# Vaccinia virus OPG048 (Ribonucleoside-diphosphate reductase small chain)

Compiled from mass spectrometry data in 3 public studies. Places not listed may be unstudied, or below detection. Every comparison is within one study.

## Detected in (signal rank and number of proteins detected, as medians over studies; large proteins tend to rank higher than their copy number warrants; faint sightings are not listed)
- HFFF-TERT fibroblasts (Homo sapiens with Vaccinia virus) [rank 810 of 6500 (2 studies, 710 to 910)]
- THP-1 macrophages (Homo sapiens with Vaccinia virus) [rank 1600 of 7200 (1 study)]

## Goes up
- vaccinia virus 4 h vs 18 h mock, in human HFFF-TERT fibroblasts: 3.6-fold (n=3)
- vaccinia virus 6 h vs 18 h mock, in human HFFF-TERT fibroblasts: 7.5-fold (n=3)
- vaccinia virus 8 h vs 18 h mock, in human HFFF-TERT fibroblasts: 9.3-fold (n=3)
- vaccinia virus 12 h vs 18 h mock, in human HFFF-TERT fibroblasts: 10-fold (n=3); this study has 3 more such comparisons
- MVA infection (4 h) vs mock-infected, in human HFFF-TERT telomerase-immortalised foreskin fibroblasts: 6.5-fold (n=2)
- MVA infection (8 h) vs mock-infected, in human HFFF-TERT telomerase-immortalised foreskin fibroblasts: 7.7-fold (n=2)
- MVA infection (12 h) vs mock-infected, in human HFFF-TERT telomerase-immortalised foreskin fibroblasts: 8.4-fold (n=2)
- MVA infection (18 h) vs mock-infected, in human HFFF-TERT telomerase-immortalised foreskin fibroblasts: 7.3-fold (n=2)
- MVA infection with cytosine arabinoside (18 h) vs mock-infected, in human HFFF-TERT telomerase-immortalised foreskin fibroblasts: 13-fold (n=2)
- vvDD-IL15 vaccinia virus infection vs mock, in human PANC-1 pancreatic carcinoma cells: 6-fold (n=4)
- vvDD-IL2 vaccinia virus infection vs mock, in human PANC-1 pancreatic carcinoma cells: 4.2-fold (n=4)
- MVA infection (4 h) vs mock-infected (4 h), in PMA-differentiated human THP-1 macrophages: 37-fold (n=2)
- MVA infection (12 h) vs mock-infected (12 h), in PMA-differentiated human THP-1 macrophages: 57-fold (n=2)
- MVA infection with cytosine arabinoside (12 h) vs mock-infected (12 h), in PMA-differentiated human THP-1 macrophages: 59-fold (n=2)